# Protein composition of a DSP-crosslinked, stereocilia-enriched extract from embryonic chicken inner ear [1-283 of 851]

Sensory organs were dissected from the inner ears of chicken embryos at E19–E21 and treated with DSP, a membrane-permeable, thiol-cleavable crosslinker that stabilizes protein complexes inside and outside cells. Stereocilia were partially purified from the homogenate using antibody-coated magnetic beads. Membranes released from the beads were then solubilized in RIPA detergent. This soluble extract was the starting material for immunoaffinity purification of the hair-cell PDZ protein GIPC3, which helps shape the cuticular plate at the hair-cell apex.

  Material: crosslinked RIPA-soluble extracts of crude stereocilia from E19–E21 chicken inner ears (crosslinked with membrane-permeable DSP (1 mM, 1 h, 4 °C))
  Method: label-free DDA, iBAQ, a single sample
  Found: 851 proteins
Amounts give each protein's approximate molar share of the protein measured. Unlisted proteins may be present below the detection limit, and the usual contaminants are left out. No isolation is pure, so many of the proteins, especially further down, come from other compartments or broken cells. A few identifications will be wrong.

Rank	Gene or accession	Name	Amount (ppm)
1	ENSGALP00000041526	Gallus gallus histone cluster 1, H4-VI, germinal H4 (similar to human histone cluster 1, class H4 genes) (HIST1H46), mRNA.	440000
2	ENSGALP00000043258	Histone H2A-IV	100000
3	ENSGALP00000042501	Histone H2B 1/2/3/4/6	62000
4	ENSGALP00000007997	Gallus gallus voltage-dependent anion channel 2 (VDAC2), nuclear gene encoding mitochondrial protein, mRNA.	25000
5	ENSGALP00000024757	Gallus gallus ATP synthase, H+ transporting, mitochondrial Fo complex, subunit E (ATP5I), nuclear gene encoding mitochondrial protein, mRNA.	17000
6	ENSGALP00000042290	Histone H3.2	15000
7	ENSGALP00000030189	Gallus gallus cytochrome c oxidase subunit VIc (COX6C), nuclear gene encoding mitochondrial protein, mRNA.	13000
8	ENSGALP00000037266	Gallus gallus histone cluster 1, H1.11L (similar to human histone cluster 1, class H1 genes) (HIST1H111L), mRNA.	9600
9	ENSGALP00000022250	Gallus gallus cytochrome b5 type A (microsomal) (CYB5A), mRNA.	7600
10	ENSGALP00000034615	Cytochrome c oxidase subunit 2	7100
11	ENSGALP00000009217	Gallus gallus cytochrome c oxidase subunit IV isoform 1 (COX4I1), nuclear gene encoding mitochondrial protein, mRNA.	7100
12	ENSGALP00000042650	transmembrane emp24 protein transport domain containing 4	6500
13	ENSGALP00000014105	ADP/ATP translocase 3	6300
14	ENSGALP00000042680	Actin, cytoplasmic 2 Actin, cytoplasmic 2, N-terminally processed	6000
15	ENSGALP00000020634	cytoskeleton-associated protein 4	5600
16	ENSGALP00000011647	Gallus gallus cytochrome c oxidase subunit VIa polypeptide 1 (COX6A1), nuclear gene encoding mitochondrial protein, transcript variant 1, mRNA.	5400
17	ENSGALP00000028277	Gallus gallus H2A histone family, member Z (H2AFZ), mRNA.	4900
18	ENSGALP00000002205	ATP synthase, H+ transporting, mitochondrial Fo complex, subunit B1	4800
19	ENSGALP00000013080	ubiquinol-cytochrome c reductase, complex III subunit X	4800
20	ENSGALP00000024150	Gallus gallus ATPase, Na+/K+ transporting, alpha 1 polypeptide (ATP1A1), mRNA.	4500
21	ENSGALP00000011160	Uncharacterized protein	4500
22	ENSGALP00000035659	Gap junction protein	4500
23	ENSGALP00000000933	Gallus gallus outer mitochondrial membrane cytochrome b5 (CYB5B), nuclear gene encoding mitochondrial protein, mRNA.	4300
24	ENSGALP00000004355	Sodium/potassium-transporting ATPase subunit beta-3	4200
25	ENSGALP00000019365	Gallus gallus annexin A5 (ANXA5), mRNA.	4100
26	ENSGALP00000000261	Gallus gallus defender against cell death 1 (DAD1), mRNA.	3900
27	ENSGALP00000012854	ATP synthase, H+ transporting, mitochondrial Fo complex, subunit d	3800
28	ENSGALP00000010494	Gallus gallus voltage-dependent anion channel 1 (VDAC1), nuclear gene encoding mitochondrial protein, mRNA.	3500
29	ENSGALP00000034600	Gallus gallus vesicle-associated membrane protein 3 (cellubrevin) (VAMP3), mRNA.	3500
30	ENSGALP00000021353	Gallus gallus microsomal glutathione S-transferase 1 (MGST1), mRNA.	3500
31	ENSGALP00000000639	Gallus gallus lamin B2 (LMNB2), mRNA.	3400
32	ENSGALP00000013174	Gallus gallus ribosomal protein S27a (RPS27A), mRNA.	3300
33	ENSGALP00000029405	Gallus gallus CD9 molecule (CD9), mRNA.	3000
34	ENSGALP00000016780	Gallus gallus transmembrane emp24-like trafficking protein 10 (yeast) (TMED10), mRNA.	3000
35	ENSGALP00000024537	Gallus gallus ATPase, Na+/K+ transporting, beta 1 polypeptide (ATP1B1), mRNA.	2900
36	ENSGALP00000003157	Gallus gallus NADH dehydrogenase (ubiquinone) 1 beta subcomplex, 6, 17kDa (NDUFB6), nuclear gene encoding mitochondrial protein, mRNA.	2800
37	ENSGALP00000000160	Gallus gallus proteolipid protein 1 (PLP1), mRNA.	2500
38	ENSGALP00000016113	Gallus gallus coagulation factor C homolog, cochlin (Limulus polyphemus) (COCH), mRNA.	2500
39	ENSGALP00000017293	Gallus gallus saccharopine dehydrogenase (putative) (SCCPDH), mRNA.	2400
40	ENSGALP00000006039	Gallus gallus ribophorin II (RPN2), mRNA.	2400
41	ENSGALP00000009549	Gallus gallus calnexin (CANX), mRNA.	2200
42	ENSGALP00000020852	Gallus gallus signal sequence receptor, alpha (SSR1), mRNA.	2100
43	ENSGALP00000022148	Gallus gallus myelin basic protein (MBP), mRNA.	2100
44	ENSGALP00000041318	NDUFA4, mitochondrial complex associated	2100
45	ENSGALP00000018750	phosphate carrier protein, mitochondrial	2100
46	ENSGALP00000014265	Gallus gallus RAB1A, member RAS oncogene family (RAB1A), mRNA.	2100
47	ENSGALP00000013964	Gallus gallus tubulin, beta 2C (TUBB2C), mRNA.	1900
48	ENSGALP00000028961	voltage-dependent anion channel 3	1900
49	ENSGALP00000034557	Uncharacterized protein	1900
50	ENSGALP00000013392	NADH dehydrogenase (ubiquinone) 1 beta subcomplex, 3, 12kDa	1800
51	ENSGALP00000001750	Gallus gallus prohibitin (PHB), mRNA.	1700
52	ENSGALP00000041656	succinate dehydrogenase complex, subunit C, integral membrane protein, 15kDa	1600
53	ENSGALP00000005231	Gallus gallus transmembrane emp24 domain trafficking protein 2 (TMED2), mRNA.	1500
54	ENSGALP00000036808	Gallus gallus NADH dehydrogenase (ubiquinone) 1 beta subcomplex, 1, 7kDa (NDUFB1), nuclear gene encoding mitochondrial protein, transcript variant 2, mRNA.	1500
55	ENSGALP00000002020	Gallus gallus basigin (Ok blood group) (BSG), transcript variant 1, mRNA.	1500
56	ENSGALP00000027628	Gap junction beta-6 protein	1500
57	ENSGALP00000016260	Gallus gallus calmodulin 2 (phosphorylase kinase, delta) (CALM), mRNA.	1400
58	ENSGALP00000031018	Gallus gallus cytochrome c oxidase subunit VIIa polypeptide 2 (liver) (COX7A2), nuclear gene encoding mitochondrial protein, mRNA.	1400
59	ENSGALP00000037462	Gallus gallus thymopoietin (TMPO), mRNA.	1300
60	ENSGALP00000001474	Gallus gallus heat shock 70kDa protein 5 (glucose-regulated protein, 78kDa) (HSPA5), mRNA.	1300
61	ENSGALP00000037524	Uncharacterized protein	1300
62	ENSGALP00000021367	Sec61 gamma subunit	1300
63	ENSGALP00000008764	NADH dehydrogenase (ubiquinone) 1 beta subcomplex, 10, 22kDa	1300
64	ENSGALP00000006938	Gallus gallus annexin A6 (ANXA6), mRNA.	1200
65	ENSGALP00000038293	Gallus gallus ATPase, Na+/K+ transporting, beta 4 polypeptide (ATP1B4), mRNA.	1200
66	ENSGALP00000030639	Gallus gallus RAB6A, member RAS oncogene family (RAB6A), mRNA.	1200
67	ENSGALP00000041195	Uncharacterized protein	1200
68	ENSGALP00000040941	Gallus gallus NADH dehydrogenase (ubiquinone) 1, subcomplex unknown, 2, 14.5kDa (NDUFC2), nuclear gene encoding mitochondrial protein, mRNA.	1200
69	ENSGALP00000027216	transmembrane 9 superfamily member 2	1100
70	ENSGALP00000006093	Gallus gallus keratin 19 (KRT19), mRNA.	1100
71	ENSGALP00000028073	Gallus gallus ADP-ribosylation-like factor 6 interacting protein 5 (ARL6IP5), mRNA.	1100
72	PHB2	Prohibitin-2	1100
73	ENSGALP00000028016	Gallus gallus enhancer of rudimentary homolog (Drosophila) (ERH), mRNA.	1100
74	ENSGALP00000008279	Gallus gallus mitochondrial carrier 2 (MTCH2), nuclear gene encoding mitochondrial protein, mRNA.	1100
75	ENSGALP00000041473	Uncharacterized protein	1100
76	ENSGALP00000039434	Gallus gallus reticulon 4 (RTN4), mRNA.	1100
77	ENSGALP00000022816	cytochrome b5 reductase 3	1100
78	ENSGALP00000018265	Gallus gallus serpin peptidase inhibitor, clade H (heat shock protein 47), member 1, (collagen binding protein 1) (SERPINH1), mRNA.	1100
79	ENSGALP00000014107	Gallus gallus vimentin (VIM), mRNA.	1000
80	ENSGALP00000043162	CDGSH iron sulfur domain 2	1000
81	ENSGALP00000009487	ribophorin I	1000
82	ENSGALP00000014571	Gallus gallus epithelial cell adhesion molecule (EPCAM), mRNA.	1000
83	ENSGALP00000005448	Gallus gallus microsomal glutathione S-transferase 3 (MGST3), transcript variant 2, mRNA.	1000
84	ENSGALP00000038925	Gallus gallus lectin, mannose-binding, 1 (LMAN1), mRNA.	1000
85	ENSGALP00000005658	solute carrier family 1 (glial high affinity glutamate transporter), member 3	990
86	ENSGALP00000037906	60S ribosomal protein L35	980
87	ENSGALP00000042287	NADH dehydrogenase (ubiquinone) 1 beta subcomplex, 4, 15kDa	980
88	ENSGALP00000027119	Gallus gallus lysosomal-associated membrane protein 1 (LAMP1), mRNA.	970
89	ENSGALP00000005971	Gallus gallus annexin A2 (ANXA2), mRNA.	960
90	ENSGALP00000013574	Gallus gallus protein disulfide isomerase family A, member 3 (PDIA3), mRNA.	960
91	ENSGALP00000022049	Sec61 beta subunit	960
92	ENSGALP00000004508	endoplasmic reticulum-golgi intermediate compartment (ERGIC) 1	940
93	ENSGALP00000005302	Gallus gallus RAB5C, member RAS oncogene family (RAB5C), mRNA.	920
94	ENSGALP00000002523	Gallus gallus signal peptidase complex subunit 1 homolog (S. cerevisiae) (SPCS1), transcript variant 2, mRNA.	910
95	ATP5F1B	ATP synthase F(1) complex catalytic subunit beta, mitochondrial	900
96	ENSGALP00000038313	Gallus gallus dolichyl-diphosphooligosaccharide--protein glycosyltransferase (DDOST), mRNA.	900
97	ENSGALP00000041744	Gallus gallus SEC22 vesicle trafficking protein homolog B (S. cerevisiae) (SEC22B), mRNA.	900
98	ENSGALP00000010510	Gallus gallus heat shock 70kDa protein 8 (HSPA8), mRNA.	890
99	ENSGALP00000017954	Gallus gallus heterogeneous nuclear ribonucleoprotein A2/B1 (HNRNPA2B1), mRNA.	860
100	ENSGALP00000041235	Gallus gallus claudin 3 (CLDN3), mRNA.	850
101	ENSGALP00000025382	Gallus gallus peripheral myelin protein 2 (PMP2), mRNA.	850
102	ENSGALP00000040036	Gallus gallus Thy-1 cell surface antigen (THY1), mRNA.	840
103	ENSGALP00000041057	lectin, mannose-binding 2	840
104	ENSGALP00000003914	ubiquinol-cytochrome c reductase core protein II	820
105	ENSGALP00000016651	Uncharacterized protein	820
106	ENSGALP00000000643	Gallus gallus ribosomal protein L36 (RPL36), mRNA.	800
107	ENSGALP00000017250	Gallus gallus solute carrier family 25 (mitochondrial carrier	780
108	ENSGALP00000023266	ribosomal protein S20	780
109	ENSGALP00000009481	RAB7A, member RAS oncogene family	770
110	ENSGALP00000014737	Gallus gallus VMA21 vacuolar H+-ATPase homolog (S. cerevisiae) (VMA21), mRNA.	750
111	ENSGALP00000010899		750
112	ENSGALP00000000422	Gallus gallus neurofilament, medium polypeptide (NEFM), mRNA.	740
113	ENSGALP00000024868	Gallus gallus RAB2A, member RAS oncogene family (RAB2A), mRNA.	740
114	ENSGALP00000038260	Gallus gallus progesterone receptor membrane component 1 (PGRMC1), mRNA.	730
115	ENSGALP00000028374	Gallus gallus VAMP (vesicle-associated membrane protein)-associated protein A, 33kDa (VAPA), mRNA.	730
116	ENSGALP00000002695	ATP synthase subunit alpha	710
117	ENSGALP00000002493	ribosomal protein L23	710
118	ENSGALP00000037924	heterogeneous nuclear ribonucleoprotein A3	710
119	ENSGALP00000041725	secretory carrier membrane protein 3	710
120	ENSGALP00000035815	solute carrier family 25 (mitochondrial carrier	700
121	ENSGALP00000039623	Gallus gallus RER1 retention in endoplasmic reticulum 1 homolog (S. cerevisiae) (RER1), mRNA.	690
122	ENSGALP00000004256	CDGSH iron sulfur domain-containing protein 1	680
123	ENSGALP00000022815	cytochrome c oxidase subunit Va	680
124	ENSGALP00000023013	mannose-6-phosphate receptor (cation dependent)	660
125	ENSGALP00000032822	Gallus gallus NADH dehydrogenase (ubiquinone) 1 beta subcomplex, 8, 19kDa (NDUFB8), nuclear gene encoding mitochondrial protein, mRNA.	640
126	ENSGALP00000009552	Gallus gallus ribosomal protein L27a (RPL27A), mRNA.	640
127	ENSGALP00000016447	Gallus gallus ribosomal protein S8 (RPS8), mRNA.	640
128	ENSGALP00000005729	NADH dehydrogenase (ubiquinone) Fe-S protein 5, 15kDa (NADH-coenzyme Q reductase)	630
129	ENSGALP00000006284	Gallus gallus heterogeneous nuclear ribonucleoprotein H3 (2H9) (HNRNPH3), mRNA.	630
130	ENSGALP00000034622	NADH-ubiquinone oxidoreductase chain 5	630
131	ENSGALP00000004317	Gallus gallus golgi glycoprotein 1 (GLG1), mRNA.	630
132	ENSGALP00000038463	Gallus gallus ribosomal protein L7a (RPL7A), mRNA.	610
133	ENSGALP00000004444	vesicle amine transport 1	610
134	ENSGALP00000034255	Gallus gallus NADH dehydrogenase (ubiquinone) 1 alpha subcomplex, 8, 19kDa (NDUFA8), nuclear gene encoding mitochondrial protein, transcript variant 1, mRNA.	610
135	ENSGALP00000003455	Gallus gallus peptidylprolyl isomerase B (cyclophilin B) (PPIB), mRNA.	610
136	ENSGALP00000026316	apolipoprotein O	590
137	ENSGALP00000002580	secretory carrier membrane protein 2	590
138	ENSGALP00000023278	Gallus gallus glyceraldehyde-3-phosphate dehydrogenase (GAPDH), mRNA.	590
139	ENSGALP00000012193	Gallus gallus VAMP (vesicle-associated membrane protein)-associated protein B and C (VAPB), mRNA.	570
140	ENSGALP00000034612	NADH-ubiquinone oxidoreductase chain 1	570
141	ENSGALP00000016583	Gallus gallus progesterone receptor membrane component 2 (PGRMC2), mRNA.	570
142	ENSGALP00000035593	Gallus gallus hemoglobin, gamma G (HBG2), mRNA.	560
143	ENSGALP00000040938	Gallus gallus thioredoxin-related transmembrane protein 4 (TMX4), mRNA.	540
144	ENSGALP00000038512	sideroflexin 3	540
145	ENSGALP00000010241	Uncharacterized protein	520
146	ENSGALP00000007379	Gallus gallus guanine nucleotide binding protein (G protein), alpha inhibiting activity polypeptide 2 (GNAI2), mRNA.	520
147	ENSGALP00000026126	Gallus gallus ribosomal protein L8 (RPL8), mRNA.	520
148	ENSGALP00000007287	Gallus gallus ribosomal protein S14 (RPS14), mRNA.	520
149	ENSGALP00000039530	Gallus gallus heterogeneous nuclear ribonucleoprotein H1 (H) (HNRNPH1), mRNA.	510
150	ENSGALP00000000864	Gallus gallus RAB11B, member RAS oncogene family (RAB11B), mRNA.	500
151	ENSGALP00000004879	ER lipid raft associated 2	500
152	ENSGALP00000023635	Gallus gallus lamin B1 (LMNB1), mRNA.	490
153	ENSGALP00000007035	Gallus gallus secretory carrier membrane protein 1 (SCAMP1), mRNA.	490
154	ENSGALP00000041673	Surfeit locus protein 4	490
155	ENSGALP00000026487	protein disulfide isomerase family A, member 6	480
156	ENSGALP00000016648	Uncharacterized protein	470
157	ENSGALP00000024854	Gallus gallus brain protein 44 (BRP44), mRNA.	470
158	ENSGALP00000011559	Gallus gallus integrin, beta 1 (fibronectin receptor, beta polypeptide, antigen CD29 includes MDF2, MSK12) (ITGB1), mRNA.	460
159	ENSGALP00000023244	family with sequence similarity 162, member A	450
160	ENSGALP00000042451	Uncharacterized protein	450
161	ENSGALP00000019827	Gallus gallus synaptogyrin 1 (SYNGR1), mRNA.	450
162	ENSGALP00000001013	Gallus gallus ribosomal protein L22 (RPL22), mRNA.	450
163	ENSGALP00000000734	Gallus gallus serine/arginine-rich splicing factor 3 (SRSF3), mRNA.	440
164	ENSGALP00000012462	ribosomal protein S25	440
165	ENSGALP00000009960	Gallus gallus ribosomal protein L13 (RPL13), mRNA.	430
166	ENSGALP00000005468	Gallus gallus 2,3-cyclic nucleotide 3 phosphodiesterase (CNP), mRNA.	430
167	ENSGALP00000014298	Gallus gallus ribosomal protein L12 (RPL12), transcript variant 1, mRNA.	430
168	ENSGALP00000010997	Gallus gallus tetraspanin 6 (TSPAN6), mRNA.	430
169	ENSGALP00000015517	Gallus gallus solute carrier family 25, member 13 (citrin) (SLC25A13), nuclear gene encoding mitochondrial protein, mRNA.	430
170	ENSGALP00000008863	transmembrane 9 superfamily member 3	420
171	ENSGALP00000007493	Uncharacterized protein	420
172	ENSGALP00000038155	Uncharacterized protein	420
173	ENSGALP00000010404	signal recognition particle receptor, B subunit	410
174	ENSGALP00000009821	Gallus gallus ribosomal protein S13 (RPS13), mRNA.	410
175	ENSGALP00000042172	Gallus gallus cytochrome c oxidase subunit VIIa polypeptide 2 like (COX7A2L), nuclear gene encoding mitochondrial protein, transcript variant 1, mRNA.	410
176	ENSGALP00000003920	Gallus gallus coiled-coil-helix-coiled-coil-helix domain containing 2 (CHCHD2), nuclear gene encoding mitochondrial protein, mRNA.	390
177	ENSGALP00000010593	transmembrane 9 superfamily protein member 4	390
178	ENSGALP00000023352	myosin-10	390
179	ENSGALP00000024734	Gallus gallus CD47 molecule (CD47), mRNA.	380
180	ENSGALP00000041993	ribosomal protein L21	380
181	ENSGALP00000023000	transmembrane protein 33	380
182	ENSGALP00000006308	ribosomal protein L23a	370
183	ENSMUSP00000100216	immunoglobulin heavy constant gamma 1 (G1m marker)	360
184	ENSGALP00000009563	Annexin	360
185	ENSGALP00000020534	Heterogeneous nuclear ribonucleoprotein K	360
186	ENSGALP00000022917	Gallus gallus sorting and assembly machinery component 50 homolog (S. cerevisiae) (SAMM50), mRNA.	360
187	ENSGALP00000017577	Gallus gallus anterior gradient homolog 3 (Xenopus laevis) (AGR3), mRNA.	350
188	ENSGALP00000042373	lectin, mannose-binding 2-like	350
189	ENSGALP00000025606	Gallus gallus eukaryotic translation elongation factor 1 alpha 1 (EEF1A1), mRNA.	350
190	ENSGALP00000000419	neurofilament, light polypeptide	350
191	ENSGALP00000014752	Gallus gallus NADH dehydrogenase (ubiquinone) 1 beta subcomplex, 5, 16kDa (NDUFB5), nuclear gene encoding mitochondrial protein, mRNA.	350
192	ENSGALP00000013359	annexin A4	350
193	ENSGALP00000040063	Uncharacterized protein	340
194	ENSGALP00000027541	Gallus gallus high mobility group box 1 (HMGB1), mRNA.	340
195	ENSGALP00000041628	hydroxysteroid (17-beta) dehydrogenase 12	340
196	ENSGALP00000025165	Gallus gallus ribosomal protein L7 (RPL7), mRNA.	340
197	ENSGALP00000026633		340
198	ENSGALP00000036122	Gallus gallus tyrosine 3-monooxygenase/tryptophan 5-monooxygenase activation protein, theta polypeptide (YWHAQ), mRNA.	340
199	ENSGALP00000003898	Gallus gallus matrin 3 (MATR3), mRNA.	330
200	ENSGALP00000023950	Gallus gallus gap junction protein, alpha 1, 43kDa (GJA1), mRNA.	320
201	ENSGALP00000016120	Gallus gallus RAP1B, member of RAS oncogene family (RAP1B), mRNA.	320
202	ENSGALP00000011510	Gallus gallus apolipoprotein A-I (APOA1), mRNA.	320
203	ENSGALP00000009483	Gallus gallus transmembrane emp24 protein transport domain containing 5 (TMED5), mRNA.	310
204	NP_001159798.1	peptidylprolyl isomerase A (cyclophilin A) PPIA gi	310
205	ENSGALP00000013710	Gallus gallus ribosomal protein L32 (RPL32), mRNA.	310
206	ENSGALP00000038979	Gallus gallus spectrin, alpha, non-erythrocytic 1 (alpha-fodrin) (SPTAN1), mRNA.	310
207	ENSGALP00000038904	Gallus gallus hemoglobin, alpha 1 (HBAA), mRNA.	310
208	ENSGALP00000003935	Gallus gallus vitamin K epoxide reductase complex, subunit 1-like 1 (VKORC1L1), mRNA.	310
209	ENSGALP00000036655	Gallus gallus syntaxin 7 (STX7), mRNA.	310
210	ENSGALP00000017568	Gallus gallus phosphatidic acid phosphatase type 2B (PPAP2B), mRNA.	310
211	ENSGALP00000017341	heterogeneous nuclear ribonucleoprotein U (scaffold attachment factor A)	310
212	ENSGALP00000022436	tubulin, beta class I	300
213	ENSGALP00000015508	Uncharacterized protein	300
214	ENSGALP00000041159	ribosomal protein S16	300
215	ENSGALP00000042294	Gallus gallus spectrin, beta, non-erythrocytic 1 (SPTBN1), mRNA.	290
216	ENSGALP00000013355	ribosomal protein L30	290
217	ENSGALP00000014746	Gallus gallus heat shock 10kDa protein 1 (chaperonin 10) (HSPE1), nuclear gene encoding mitochondrial protein, mRNA.	290
218	ENSGALP00000025404	Gallus gallus inner membrane protein, mitochondrial (IMMT), nuclear gene encoding mitochondrial protein, mRNA.	290
219	ENSGALP00000010942	ribosomal protein S15a	290
220	ENSGALP00000000893	Uncharacterized protein	290
221	ENSGALP00000010994	Uncharacterized protein	280
222	ENSGALP00000035584	Gallus gallus ribosomal protein S3 (RPS3), mRNA.	280
223	ENSGALP00000039613	Gallus gallus lipase maturation factor 2 (LMF2), mRNA.	280
224	ENSGALP00000036922	solute carrier family 12 (sodium/potassium/chloride transporter), member 2	280
225	ENSGALP00000017934	Gallus gallus cytochrome c, somatic (CYCS), nuclear gene encoding mitochondrial protein, mRNA.	280
226	ENSGALP00000001483	STT3A, subunit of the oligosaccharyltransferase complex (catalytic)	270
227	ENSGALP00000008066	Uncharacterized protein	270
228	ENSGALP00000007680	Gallus gallus ribosomal protein L6 (RPL6), mRNA.	270
229	ENSGALP00000006708	Gallus gallus hexokinase 1 (HK1), nuclear gene encoding mitochondrial protein, mRNA.	270
230	ENSGALP00000013350	Gallus gallus cancer susceptibility candidate 4 (CASC4), mRNA.	270
231	ENSGALP00000002228	junctional adhesion molecule 3	270
232	ENSGALP00000001024	syntaxin 12	260
233	ENSGALP00000042023	NADH dehydrogenase (ubiquinone) Fe-S protein 2, 49kDa (NADH-coenzyme Q reductase)	260
234	ENSGALP00000003877	Gallus gallus SEC11 homolog A (S. cerevisiae) (SEC11A), mRNA.	260
235	ENSGALP00000007795	Gallus gallus solute carrier family 2 (facilitated glucose transporter), member 1 (SLC2A1), mRNA.	250
236	ENSGALP00000003431	Gallus gallus nucleophosmin (nucleolar phosphoprotein B23, numatrin) (NPM1), mRNA.	250
237	ENSGALP00000025356	ATP synthase, H+ transporting, mitochondrial Fo complex, subunit F6	250
238	ENSGALP00000009286	ubiquinol-cytochrome c reductase core protein I	250
239	ENSGALP00000011538	Gallus gallus ras-related C3 botulinum toxin substrate 1 (rho family, small GTP binding protein Rac1) (RAC1), mRNA.	250
240	ENSGALP00000038523	Gallus gallus ATPase, Ca++ transporting, cardiac muscle, slow twitch 2 (ATP2A2), transcript variant 2, mRNA.	250
241	ENSGALP00000012481	Gallus gallus ribosomal protein L4 (RPL4), mRNA.	250
242	ENSGALP00000002234	Gallus gallus RAB14, member RAS oncogene family (RAB14), mRNA.	240
243	ENSGALP00000025573	Gallus gallus myosin VI (MYO6), mRNA.	240
244	ENSGALP00000038376	ADP-ribosylation factor 1	240
245	ENSGALP00000009007	ADP-ribosylation factor 4	240
246	ENSGALP00000016978	tubulin, alpha 3e	240
247	ENSGALP00000010633	Gallus gallus small nuclear ribonucleoprotein D3 polypeptide 18kDa (SNRPD3), mRNA.	240
248	ENSGALP00000005126	Gallus gallus SUB1 homolog (S. cerevisiae) (SUB1), mRNA.	230
249	ENSGALP00000009577	Sec61 alpha 1 subunit (S. cerevisiae)	230
250	ENSGALP00000004515	Gallus gallus ribosomal protein L26-like 1 (RPL26L1), transcript variant 1, mRNA.	230
251	ENSGALP00000011488	malectin	230
252	ENSGALP00000040983	Gallus gallus VCP-interacting membrane protein (VIMP), mRNA.	230
253	ENSGALP00000004517	LEM domain containing 2	230
254	ENSGALP00000040895	Gallus gallus H1 histone family, member 0 (H1F0), mRNA.	220
255	ENSGALP00000043053	guanine nucleotide-binding protein G(I)/G(S)/G(O) subunit gamma-2	220
256	ENSGALP00000020744	Gallus gallus heat shock protein 90kDa beta (Grp94), member 1 (HSP90B1), mRNA.	220
257	ENSGALP00000018715	scavenger receptor class B, member 2	220
258	ENSGALP00000016632	keratin 8	220
259	ENSGALP00000003954	splicing factor proline/glutamine-rich	220
260	ENSGALP00000028746	Gallus gallus tyrosine 3-monooxygenase/tryptophan 5-monooxygenase activation protein, zeta polypeptide (YWHAZ), mRNA.	210
261	ENSGALP00000024710	ribosomal protein L24	210
262	ENSGALP00000007317	heme binding protein 2	210
263	ENSGALP00000010560	Gallus gallus CD81 molecule (CD81), mRNA.	210
264	ENSGALP00000010490	gamma-glutamyltransferase 5	210
265	ENSGALP00000004159	ribosomal protein L10a	210
266	ENSGALP00000014293	Gallus gallus tectorin beta (TECTB), mRNA.	210
267	ENSGALP00000018456	Gallus gallus NADH dehydrogenase (ubiquinone) 1 alpha subcomplex, 12 (NDUFA12), nuclear gene encoding mitochondrial protein, mRNA.	200
268	ENSGALP00000018498	Uncharacterized protein	200
269	ENSGALP00000003143	catechol-O-methyltransferase	200
270	ENSGALP00000001183	Gallus gallus heterogeneous nuclear ribonucleoprotein R (HNRNPR), mRNA.	200
271	ENSGALP00000027030	Gallus gallus ribosomal protein L31 (RPL31), mRNA.	190
272	ENSGALP00000017599	signal peptidase complex subunit 3	190
273	ENSGALP00000007703	ATPase, Ca++ transporting, plasma membrane 2	190
274	ENSGALP00000009511	Gallus gallus ribosomal protein L5 (RPL5), mRNA.	190
275	ENSGALP00000041639	ribosomal protein S26	190
276	ENSGALP00000004243	Uncharacterized protein	190
277	ENSGALP00000025745	Uncharacterized protein	180
278	ENSGALP00000015260	Gallus gallus SEC62 homolog (S. cerevisiae) (SEC62), mRNA.	180
279	ENSGALP00000035781	Gallus gallus transmembrane protein 65 (TMEM65), mRNA.	180
280	ENSGALP00000022870	Gallus gallus translocator protein (18kDa) (TSPO), mRNA.	180
281	ENSGALP00000019469	Gallus gallus ribosomal protein SA (RPSA), mRNA.	180
282	ENSGALP00000024855	myelin protein zero-like 1	180
283	ENSGALP00000003646	Gallus gallus glutamic-oxaloacetic transaminase 2, mitochondrial (aspartate aminotransferase 2) (GOT2), nuclear gene encoding mitochondrial protein, mRNA.	180

Despite the stereocilia enrichment, the most abundant proteins are core histones, mitochondrial respiratory-chain and outer-membrane proteins (VDAC1–3, ATP synthase and cytochrome c oxidase subunits) and ER proteins, with actin lower down. The fraction is therefore crude and carries nuclear, mitochondrial and cytoplasmic material besides hair bundles. Myelin proteins PLP1 and MBP point to some nerve tissue from the dissection, while cochlin reflects the inner-ear origin.